Rell2 (RELT-like protein 2), Rattus norvegicus

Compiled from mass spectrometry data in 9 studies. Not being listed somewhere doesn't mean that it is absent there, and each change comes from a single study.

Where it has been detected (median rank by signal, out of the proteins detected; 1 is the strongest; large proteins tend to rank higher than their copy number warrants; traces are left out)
  spinal cord | no. 2000 of 3900 (2 studies, 1600 to 2400)
  hippocampus | no. 3300 of 5600 (5 studies, 2800 to 5300)
  nucleus accumbens | no. 3100 of 4600 (1 study)
  medial prefrontal cortex | no. 3100 of 4500 (1 study)

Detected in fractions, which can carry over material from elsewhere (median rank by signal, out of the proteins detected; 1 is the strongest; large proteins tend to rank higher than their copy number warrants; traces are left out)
  brain, synaptic vesicles | no. 870 of 3200 (1 study)

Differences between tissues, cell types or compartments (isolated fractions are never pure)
  synaptic vesicle fraction vs synaptosome fraction, in Rattus norvegicus brain: 3.2× higher (n=3)